Title: Homo sapiens TFE3 – Transcription factor E3

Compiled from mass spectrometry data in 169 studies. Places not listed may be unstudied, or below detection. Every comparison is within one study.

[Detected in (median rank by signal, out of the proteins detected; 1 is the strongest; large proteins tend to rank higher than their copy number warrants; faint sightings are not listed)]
- germinal vesicle oocytes  rank 1300 of 6000 (1 study)
- 2-cell embryo  rank 1300 of 6100 (1 study)
- perirhinal cortex  rank 1300 of 4900 (1 study)
- blastocyst  rank 1600 of 5800 (1 study)
- skeletal muscle fibers  rank 1100 of 2200 (1 study)
- hippocampus  rank 1700 of 5300 (1 study)
- CA1 region of hippocampus  rank 1800 of 5300 (1 study)
- renal proximal tubular epithelial cells  rank 2600 of 7500 (1 study)
- renal proximal tubular epithelial cells (Homo sapiens with BK polyomavirus)  rank 2700 of 7500 (1 study)
- entorhinal cortex  rank 2200 of 4800 (1 study)
- proximal tubular epithelial cells  rank 2600 of 6400 (1 study)
- MDA-MB-231 cells  rank 2900 of 6700 (6 studies, 1500 to 3800)
- BT-549 cells  rank 3000 of 7200 (2 studies, 2500 to 3500)
- motor cortex  rank 1900 of 3000 (1 study)
- luminal progenitor cells  rank 2700 of 5800 (1 study)
- T47D cells  rank 2900 of 6900 (1 study)
- urothelial cells  rank 3100 of 7500 (1 study)
- SK-OV-3 cells  rank 2200 of 3900 (1 study)
- cultured adipocytes  rank 2800 of 6000 (1 study)
- urothelial cells (Homo sapiens with BK polyomavirus)  rank 3200 of 7500 (1 study)
- spleen  rank 2100 of 3200 (1 study)
- 22Rv1 cells  rank 3200 of 7300 (1 study)
- aortic endothelial cells  rank 3500 of 8600 (1 study)
- mesenchymal stem cells  rank 3200 of 6900 (2 studies, 2700 to 3800)
- valve interstitial cells  rank 3400 of 7600 (1 study)
- OV231 cells  rank 3300 of 7200 (1 study)
- embryonic stem cells  rank 3700 of 9000 (3 studies, 3600 to 4000)
- lung endothelial cells  rank 3700 of 8500 (1 study)
- HT-29 cells  rank 3900 of 9100 (3 studies, 3500 to 5800)
- cardiac endothelial cells  rank 3700 of 8400 (1 study)
- liver endothelial cells  rank 3800 of 8400 (1 study)
- Huh7 cells (Homo sapiens with SARS coronavirus)  rank 3300 of 6500 (1 study)
- skin fibroblasts  rank 3600 of 7300 (2 studies, 3500 to 3700)
- blood outgrowth endothelial cells  rank 3800 of 8300 (1 study)
- skin tumor  rank 3400 of 6500 (1 study)
- foreskin fibroblasts  rank 3700 of 7200 (1 study)
- A375 cells  rank 3500 of 6400 (2 studies, 3100 to 3900)
- cerebral organoids  rank 3600 of 6900 (2 studies, 3100 to 4200)
- telencephalic organoids  rank 3400 of 5900 (1 study)
- kidney tubular epithelial cells  rank 4300 of 9200 (1 study)
- HMC3 cells  rank 4000 of 8100 (2 studies, 4000 to 4100)
- LM2 cells  rank 3900 of 7400 (1 study)
- brain endothelial cells  rank 4200 of 8500 (1 study)
- kidney endothelial cells  rank 4200 of 8500 (1 study)
- HFFF-TERT fibroblasts (Homo sapiens with human cytomegalovirus)  rank 3900 of 7300 (1 study)
- fibroblasts (Homo sapiens with Murine respirovirus)  rank 3900 of 7300 (1 study)
- fibroblasts  rank 3900 of 7300 (1 study)
- HUVEC  rank 4400 of 8900 (2 studies, 4000 to 4800)
- MRC-5 cells (Homo sapiens with Simian adenovirus Y25 with Severe acute respiratory syndrome coronavirus 2)  rank 3600 of 5900 (1 study)
- bronchial epithelial cells  rank 3500 of 5500 (1 study)
- MRC-5 cells  rank 3700 of 5900 (1 study)
- A549 cells  rank 4100 of 7400 (7 studies, 3200 to 6000)
- head and neck squamous cell carcinoma tumor  rank 4600 of 9200 (1 study)
- synovial fibroblasts  rank 3700 of 6000 (1 study)
- PC-3 cells  rank 4400 of 8300 (2 studies, 2800 to 6000)
- pancreatic neuroendocrine neoplasm  rank 4100 of 7000 (1 study)
- HT-1080 cells  rank 4600 of 8900 (1 study)
- Huh7 cells (Homo sapiens with MERS coronavirus)  rank 4100 of 6900 (1 study)
- OVCAR-3 cells  rank 4200 of 7300 (1 study)
- K029A cells  rank 4000 of 6600 (1 study)
- dermal fibroblasts  rank 3800 of 5900 (3 studies, 3600 to 4000)
- A549 cells (Homo sapiens with Influenza A virus)  rank 4700 of 8800 (2 studies, 4600 to 4700)
- bronchial epithelial cells (Homo sapiens with Severe acute respiratory syndrome coronavirus 2)  rank 3700 of 5400 (1 study)
- Huh7 cells  rank 4500 of 8100 (4 studies, 3300 to 7200)
- bronchial epithelial cells (Homo sapiens with Severe acute respiratory syndrome-related coronavirus)  rank 3700 of 5400 (1 study)
- A549-ACE2 cells (Homo sapiens with Severe acute respiratory syndrome-related coronavirus)  rank 3800 of 5700 (1 study)
- NB1 cells  rank 4200 of 6700 (1 study)
- U2OS cells  rank 4500 of 7500 (6 studies, 2400 to 6000)
- induced pluripotent stem cells  rank 4500 of 7500 (4 studies, 3600 to 6100)
- pericytes (Homo sapiens with Severe acute respiratory syndrome coronavirus 2)  rank 4200 of 6500 (1 study)
- K562 cells  rank 4400 of 6900 (1 study)
- pericytes (Homo sapiens with Human immunodeficiency virus 1 with Severe acute respiratory syndrome coronavirus 2)  rank 4200 of 6500 (1 study)
- HEK293T cells  rank 4200 of 6300 (4 studies, 3600 to 4700)
- HepG2 cells  rank 4800 of 8200 (1 study)
- breast tumor  rank 4300 of 6700 (1 study)
- MM.1S cells  rank 4800 of 8300 (1 study)
- OV81.2 cells  rank 4500 of 7200 (1 study)
- MCF7 cells  rank 4700 of 7700 (2 studies, 3400 to 6000)
- adrenal gland  rank 4200 of 6300 (1 study)
- prefrontal cortex  rank 4900 of 8500 (1 study)
- HFFF-TERT fibroblasts  rank 4400 of 6900 (2 studies, 3900 to 5000)
- MD55A3 cells  rank 4700 of 7700 (1 study)
- SNU-423 cells  rank 4400 of 6600 (1 study)
- iPSC-derived dopaminergic neurons  rank 5100 of 8800 (1 study)
- HFFF-TERT fibroblasts (Homo sapiens with Vaccinia virus)  rank 4500 of 6900 (2 studies, 3900 to 5100)
- BJ-5ta cells  rank 4400 of 6400 (1 study)
- JJN-3 cells  rank 5000 of 8400 (1 study)
- HFFF2 cells  rank 4500 of 6700 (1 study)
- CD4+ T cells  rank 4800 of 7700 (1 study)
- HAP1 cells  rank 4800 of 7600 (3 studies, 4600 to 5000)
- T-ALL cells  rank 4900 of 7500 (1 study)
- 1BR3-hTERT cells  rank 4800 of 7400 (1 study)
- PANC-1 cells  rank 5000 of 7800 (1 study)
- BT-20 cells  rank 5100 of 8100 (1 study)
- RKO cells  rank 4900 of 7300 (1 study)
- iPSC-derived retinal pigment epithelium  rank 5000 of 7600 (1 study)
- Flp-In 293 cells  rank 5000 of 7700 (1 study)
- KBM-7 cells  rank 5000 of 7500 (1 study)
- LNCaP cells  rank 5100 of 7800 (2 studies, 4300 to 5900)
- NCI-H929 cells  rank 5400 of 8500 (1 study)
- SW480 cells  rank 5000 of 7200 (2 studies, 4000 to 5900)
- OPM-2 cells  rank 5300 of 8100 (1 study)
- IMR-90 cells  rank 5100 of 7500 (1 study)
- MCF7 and T47D cells  rank 5100 of 7400 (1 study)
- pancreatic tumor  rank 5400 of 8200 (2 studies, 4800 to 6000)
- HEK293 cells  rank 5600 of 8900 (3 studies, 4800 to 7600)
- 1321N1 cells  rank 6200 of 11000 (1 study)
- iPSC-derived astrocytes (Homo sapiens with JC polyomavirus)  rank 5200 of 7600 (1 study)
- SH-SY5Y cells  rank 5800 of 9400 (3 studies, 5200 to 6200)
- PSN1 cells  rank 5800 of 8900 (1 study)
- HFFF-TERT fibroblasts (Homo sapiens with Human betaherpesvirus 5)  rank 5400 of 7800 (1 study)
- SEM cells  rank 5600 of 8100 (1 study)
- embryoid bodies  rank 6400 of 9500 (1 study)
- SK-MEL-28 cells  rank 7100 of 11000 (1 study)

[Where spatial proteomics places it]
- cytosol  SGBS adipocytes, SGBS preadipocytes
- cytoplasm  liver
- nucleus  HEK293 cells
- chromatin  THP-1 cells

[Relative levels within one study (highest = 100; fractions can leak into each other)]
- BT-549 cells 100, LCC2 cells 72, HCC1569 cells 70, HCC1954 cells 65, down to HCC70 cells 44
- MDA-MB-157 cells 100, SUM149PT cells 100, BT-20 cells 82, HCC1419 cells 68, down to HCC1143 cells 47
- PEER cells 100, COG-LL-394h cells 84, MOLT-16 cells 74, BE-13 cells 73, down to 697 cells 21
- fractions of HEK293T cells: SEC61b-positive ER membrane vesicles 100, whole 47, microsomes 42

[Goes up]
- human A375 melanoma cells; vemurafenib (24 h) vs untreated: 1.9-fold (n=3)
- human A431 Sac1-degron cells; 5 µM cvxIAA (3 h) vs DMSO (3 h): 3.1-fold (n=3)
- primary human brain astrocytes cultured from healthy cortical tissue; SARS-CoV-2 infection vs mock: 1.4-fold (n=3)
- human HCC827 lung adenocarcinoma cells; gefitinib-resistant HCC827/GR vs parental HCC827: 2.1-fold (n=3)
- human HCCLM3 hepatocellular carcinoma cells; TGFB1 (10 ng/mL, 48 h) vs untreated: quantified only in TGFB1 (n=3)
- human HEK cells with inducible His-tagged SPG7; doxycycline-induced SPG7 E409Q vs uninduced (DMSO): 2.6-fold (n=5)
- human HEK293T cells; MLN4924 (2 µM, 24 h) vs DMSO: 2-fold (n=3)
- human HEK293T cells; MLN4924 vs DMSO in complete medium: 3-fold (n=4)
- human HEK293T cells; MG132 vs DMSO in cysteine-free medium: 1.7-fold (n=4)
- human HEK293T cells; MLN4924 vs DMSO in cysteine-free medium: 3.4-fold (n=4)
- human HMC3 microglial cells; Torin2 (24 h) vs DMSO: 3-fold (n=3)
- human Huh7 hepatoma cells; MERS-CoV infection (24 h) vs mock: 1.6-fold (n=3)
- human Huh7 hepatoma cells; 10 mM FAC with copper vs untreated: 1.7-fold (n=4)
- human hiPSC-derived Ngn2-induced neurons vs human hiPSCs; Ngn2-induced neurons (18 days) vs hiPSCs: 9.2-fold (n=2)
- human K562 chronic myeloid leukemia cells and their imatinib-resistant derivative ImR; imatinib-resistant ImR vs parental K562, both drug-free: 1.7-fold (n=4)
- human MDA-MB-231 breast cancer cells; palbociclib (7 days) vs DMSO, in serum-containing medium: 1.4-fold (n=2)
- human MDA-MB-231 triple-negative breast cancer cells; radioresistant vs parental (radiosensitive): 2.2-fold (n=3)
- human MIA PaCa-2 pancreatic cancer cells; JPH203 plus MK-2206 vs JPH203 alone: 1.7-fold (n=3)
- human OPM2 multiple myeloma cells; 3 nM carfilzomib (16 h) vs DMSO: 1.3-fold (n=3)
- human PANC-1 pancreatic carcinoma cells; vvDD-IL2 vaccinia virus infection vs mock: 1.5-fold (n=4)
- human PaTu-8902 pancreatic cancer cells; 500 nM brequinar (7 days) vs DMSO: 1.5-fold (n=3)
- human PaTu-8902 pancreatic cancer cells; 5 uM brequinar (7 days) vs DMSO: 1.7-fold (n=3)
- human ReNcell neural stem cells differentiated into neurons; day 8 vs day 0 of neuronal induction, 2D culture: 1.9-fold (n=2)
- human ReNcell neural stem cells differentiated into neurons; day 18 vs day 0 of neuronal induction, 2D culture: 1.7-fold (n=2)
- human ReNcell neural stem cells differentiated into neurons; day 18 vs day 0 of neuronal induction, 3D culture: 1.5-fold (n=2)
- human SEM B-cell acute lymphoblastic leukemia cells carrying an auxin-inducible degron on CTCF; CTCF degradation by IAA (12 h) vs untreated: 1.3-fold (n=3)
- human SEM B-cell acute lymphoblastic leukemia cells carrying an auxin-inducible degron on CTCF; CTCF degradation by IAA (24 h) vs untreated: 1.5-fold (n=3)
- human SEM B-cell acute lymphoblastic leukemia cells carrying an auxin-inducible degron on CTCF; CTCF degradation by IAA (48 h) vs untreated: 1.7-fold (n=3)
- in vitro differentiated human SGBS adipocytes; 10 µM TBBPS vs DMSO (8 days): 1.5-fold (n=4)
- human SK-MEL-2 melanoma cells; CDS2 knockout vs control sgRNA: 1.6-fold (n=4)
- human U251 glioblastoma cells under continuous temozolomide treatment; temozolomide for 6 days vs untreated: 1.8-fold (n=5)
- human U2OS osteosarcoma cells; Nutlin-3a (24 h) vs DMSO, in parental cells: 1.6-fold (n=10)
- chromatin fraction of human U2OS cells; H2O2 (60 min) vs untreated: 5.5-fold (n=4)

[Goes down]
- human 22Rv1 prostate cancer cells vs human RWPE-1 benign prostate epithelial cells; 22Rv1 prostate cancer cells vs benign RWPE-1 cells, both in MEM: 1.8-fold (n=3)
- primary B cells isolated from human peripheral blood and cultured; EBV infection (4 days) vs uninfected: 1.4-fold (n=3)
- primary B cells isolated from human peripheral blood and cultured; EBV infection (7 days) vs uninfected: 1.4-fold (n=3)
- primary B cells isolated from human peripheral blood and cultured; EBV infection (14 days) vs uninfected: 1.3-fold (n=3)
- embryoid bodies differentiated from human HS980 embryonic stem cells vs human HS980 embryonic stem cells; embryoid body differentiation vs undifferentiated stem cells: 1.4-fold (n=3)
- H9 human embryonic stem cells differentiating into induced neurons by NGN2 induction; day 2 vs day 0 of neuronal differentiation: 1.9-fold (n=2)
- H9 human embryonic stem cells differentiating into induced neurons by NGN2 induction; day 4 vs day 0 of neuronal differentiation: 2.1-fold (n=2)
- H9 human embryonic stem cells differentiating into induced neurons by NGN2 induction; day 6 vs day 0 of neuronal differentiation: 2.4-fold (n=2)
- H9 human embryonic stem cells differentiating into induced neurons by NGN2 induction; day 8 vs day 0 of neuronal differentiation: 1.9-fold (n=2); this study has 2 more such comparisons
- human iPSC-derived cells carrying doxycycline-inducible NGN2, cultured feeder-free; day 7 of neuronal induction vs undifferentiated iPSCs: quantified only in iPSC (n=3)
- human induced pluripotent stem cells 201B7 vs human dermal fibroblasts HDF1388 in culture; iPSC 201B7 vs parental dermal fibroblasts: 2.5-fold (n=3)
- primary human myotubes differentiated in culture from skeletal muscle myoblasts in serum-free medium; day 10 vs day 1 of differentiation, without IGF1: 2.9-fold (n=4)
- primary human myotubes differentiated in culture from skeletal muscle myoblasts in serum-free medium; day 10 vs day 1 of differentiation, with IGF1: quantified only in +IGF1 day 1 (n=4)
- human PANC-1 pancreatic cancer cells; PRLX-93936 (500 nM, 10 h) vs DMSO: 1.5-fold (n=3)
- PMA-differentiated human THP-1 macrophages; MVA infection (12 h) vs mock-infected (12 h): 1.4-fold (n=2)

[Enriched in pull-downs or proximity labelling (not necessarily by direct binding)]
- streptavidin pull-downs of biotinylated proteins from human A375 melanoma cells expressing TurboID-HMGB2 vs streptavidin pull-downs of biotinylated proteins from human A375 melanoma cells expressing nuclear-localized TurboID; TurboID-HMGB2 pull-down vs nuclear-localized TurboID control: 2.8-fold (n=3)
- anti-p62 immunoprecipitates from human A549 cells vs IgG control immunoprecipitates from human A549 cells; p62 pull-down vs IgG control, untreated cells: 6.9-fold (n=4)
- His-tag pull-downs from cultured human cells; His-VAPA pull-down vs His-GFP alone: 2-fold (n=4)
- anti-EZH1 pull-downs from human fibroblasts vs anti-IgG pull-downs from human fibroblasts; EZH1 pull-down vs IgG control, cycling cells: quantified only in Cycling EZH1 (n=3)
- anti-EZH1 pull-downs from human fibroblasts vs anti-IgG pull-downs from human fibroblasts; EZH1 pull-down vs IgG control, quiescent cells: quantified only in Quiescent EZH1 (n=3)
- anti-AAK1 immunoprecipitates from human hTERT RPE1 cells; anti-AAK1 IP from wild-type vs AAK1 knockout cells: quantified only in wild-type IP (n=4)
- immunoprecipitates from human U2OS cells; anti-SUMO2/3 IP vs control IgG IP, in wild-type cells: quantified only in WT SUMO2/3 IP (n=3)

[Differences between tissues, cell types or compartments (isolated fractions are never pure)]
- Homo sapiens CD4+ T cells; nucleus vs cytosol, resting cells: 2.5-fold higher (n=3)
- Homo sapiens; foreskin fibroblasts vs H9 embryonic stem cells: 1.5-fold higher (n=3)
- Homo sapiens; immortalized HCMEC/D3 cells vs primary HBMVEC: 1.6-fold higher (n=3)
- Homo sapiens; RKO cells vs iPSCs: 3.2-fold lower (n=3)
- Homo sapiens; fibroblast-like synoviocytes vs mesenchymal stromal cells: 2-fold higher (n=5)

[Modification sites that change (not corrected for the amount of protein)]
- K178 acetylation (P19532): human HAP1 cells; HDAC3 knockout with catalytically inactive HDAC3 vs wild type: 1.6-fold higher (n=3)
- S334 phosphorylation (P19532): human PANC-1 pancreatic carcinoma cells; vvDD-IL2 vaccinia virus infection vs mock: 2-fold higher (n=4)
- S548 phosphorylation (P19532): human cardiac myocytes (HCM) in culture; 10% serum (10 min) vs untreated: 2.3-fold higher (n=4)
- S548 phosphorylation (P19532): human HaCaT cells; 10% serum (10 min) vs untreated: 2.6-fold higher (n=4)
- S548 phosphorylation (P19532): human MIA PaCa-2 pancreatic cancer cells; MRTX1257 (24 h) vs DMSO: 2.1-fold higher (n=4)
- S548 phosphorylation (P19532): human ML-1 cells; 10% serum (10 min) vs untreated: 2.7-fold higher (n=4)
- S548 phosphorylation (P19532): human retinal pigment epithelial cells; USP7 inhibitor (2 h) vs untreated: 1.6-fold lower (n=3)
- S548 phosphorylation (P19532): human retinal pigment epithelial cells; USP7 inhibitor (4 h) vs untreated: 2-fold lower (n=2)
- S548 phosphorylation (P19532): human retinal pigment epithelial cells; okadaic acid vs untreated: 1.8-fold lower (n=3)
- S548 phosphorylation (P19532): human RPE1 epithelial cells; DYRK1B-SFB overexpression (doxycycline, 36 h) vs DYRK1B control line: 1.4-fold higher (n=2)
- S548 phosphorylation (P19532): differentiated human SGBS adipocytes at day 12; 2 µM rosiglitazone vs solvent control: 4-fold higher (n=4)
- S548 phosphorylation (P19532): human WTC11 induced pluripotent stem cells in pluripotency medium; hypertonic shock for 5 min vs untreated control: 3.3-fold higher (n=4)
- S553 phosphorylation (P19532): human PANC-1 pancreatic carcinoma cells; vvDD-IL2 vaccinia virus infection vs mock: 1.8-fold higher (n=4)
- S553 phosphorylation (P19532): human pluripotent stem cells differentiating into cerebral organoids; 4 days vs 0 min of differentiation: 2.4-fold lower (n=4)
- S553 phosphorylation (P19532): human pluripotent stem cells differentiating into cerebral organoids; 8 days vs 0 min of differentiation: 1.8-fold lower (n=4)
- S554 phosphorylation (P19532): human pluripotent stem cells differentiating into cerebral organoids; 4 days vs 0 min of differentiation: 1.8-fold lower (n=4)
- S554 phosphorylation (P19532): human pluripotent stem cells differentiating into cerebral organoids; 8 days vs 0 min of differentiation: 1.5-fold lower (n=4)
- S556 phosphorylation (P19532): human ACHN kidney cancer cells with RICTOR shRNA; ionizing irradiation vs not irradiated, RICTOR knockdown: 5.5-fold higher (n=4)
- S556 phosphorylation (P19532): human cardiac myocytes (HCM) in culture; 10% serum (10 min) vs untreated: 2-fold lower (n=4)
- S556 phosphorylation (P19532): human ML-1 cells; 10% serum (10 min) vs untreated: 2.1-fold lower (n=4)
- S556 phosphorylation (P19532): human retinal pigment epithelial cells; USP7 inhibitor (2 h) vs untreated: 1.4-fold lower (n=3)
- S556 phosphorylation (P19532): human retinal pigment epithelial cells; okadaic acid vs untreated: 2.2-fold lower (n=3)
- S556 phosphorylation (P19532): human RPE-1 retinal pigment epithelial cells; DYRK1A(WT)-SFB overexpression vs parental: 1.4-fold lower (n=4)
- S556 phosphorylation (P19532): differentiated human SGBS adipocytes at day 12; 2 µM rosiglitazone vs solvent control: 4.2-fold higher (n=4)
- S556 phosphorylation (P19532): differentiated human SGBS adipocytes at day 12 vs human SGBS preadipocytes; differentiated adipocytes (solvent) vs preadipocytes: 9-fold lower (n=4)
- S556 phosphorylation (P19532): human SH-SY5Y neuroblastoma cells, serum-starved for 4 h; insulin (10 nM, 15 min) vs unstimulated: 1.9-fold lower (n=5)
- S556 phosphorylation (P19532): human SH-SY5Y neuroblastoma cells, serum-starved for 4 h; IGF-1 (10 nM, 15 min) vs unstimulated: 1.5-fold lower (n=6)
- S556 phosphorylation (P19532): human skin-derived mast cells cultured from skin; SCF (8 min) vs untreated: 2.3-fold lower (n=3)
- S556 phosphorylation (P19532): human skin-derived mast cells cultured from skin; SCF (30 min) vs untreated: 3.2-fold lower (n=3)
- S556 phosphorylation (P19532): human skin-derived mast cells cultured from foreskin tissue; SCF (8 min) vs untreated: 2.3-fold lower (n=3)
- S556 phosphorylation (P19532): human skin-derived mast cells cultured from foreskin tissue; SCF (30 min) vs untreated: 3.2-fold lower (n=3)
- S556 and/or S560 phosphorylation (P19532): human foreskin fibroblast HFF-1 cells; monkeypox virus infection (24 h) vs mock: 1.9-fold lower (n=5)
- S560 phosphorylation (P19532): human cardiac myocytes (HCM) in culture; 10% serum (10 min) vs untreated: 7.7-fold lower (n=4)
- S560 phosphorylation (P19532): FACS-sorted erythroid cells from in vitro differentiation of human CD34+ hematopoietic stem and progenitor cells; orthochromatic stage vs polychromatophilic stage: 2.9-fold higher (n=4)
- S560 phosphorylation (P19532): human ML-1 cells; 10% serum (10 min) vs untreated: 2.8-fold lower (n=4)
- S560 phosphorylation (P19532): human RPE1 epithelial cells; DYRK1B-SFB overexpression (doxycycline, 36 h) vs DYRK1B control line: 3.9-fold higher (n=2)
- S560 phosphorylation (P19532): human SH-SY5Y neuroblastoma cells, serum-starved for 4 h; insulin (10 nM, 15 min) vs unstimulated: 1.9-fold lower (n=5)
- S560 phosphorylation (P19532): human SH-SY5Y neuroblastoma cells, serum-starved for 4 h; IGF-1 (10 nM, 15 min) vs unstimulated: 1.5-fold lower (n=6)
- S568 phosphorylation (P19532): human OVCAR5 ovarian cancer cells; cisplatin for 24 h vs untreated, V5-CT45 cells: quantified only in CT45 cisplatin 24h (n=4)
- S568 phosphorylation (P19532): human RPE-1 retinal pigment epithelial cells; DYRK1A(WT)-SFB overexpression vs parental: 1.4-fold lower (n=4)
- S568 phosphorylation (P19532): human RPE-1 retinal pigment epithelial cells; kinase-dead DYRK1A(K188R)-SFB vs wild-type DYRK1A-SFB overexpression: 1.5-fold higher (n=4)
- S568 phosphorylation (P19532): human pluripotent stem cells differentiating into cerebral organoids; 8 days vs 0 min of differentiation: 1.7-fold lower (n=4)
- S570 phosphorylation (P19532): human OVCAR5 ovarian cancer cells; cisplatin for 24 h vs untreated, V5 control cells: 3.1-fold lower (n=4)
- T217 phosphorylation (P19532): human cardiac myocytes (HCM) in culture; 10% serum (10 min) vs untreated: 31-fold lower (n=4)
- T217 phosphorylation (P19532): human ML-1 cells; 10% serum (10 min) vs untreated: 57-fold lower (n=4)